**Oryza sativa Os12g0175700 (Transmembrane 9 superfamily member)**

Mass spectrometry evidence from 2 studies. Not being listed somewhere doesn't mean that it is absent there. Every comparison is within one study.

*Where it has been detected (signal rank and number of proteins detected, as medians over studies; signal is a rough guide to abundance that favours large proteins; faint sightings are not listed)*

• seed [no. 2100 of 6000 (1 study)]
• leaf [no. 4100 of 7700 (2 studies, 3600 to 4700)]

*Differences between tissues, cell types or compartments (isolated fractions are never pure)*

• Oryza sativa; seed vs leaf: 1.9-fold higher (n=3)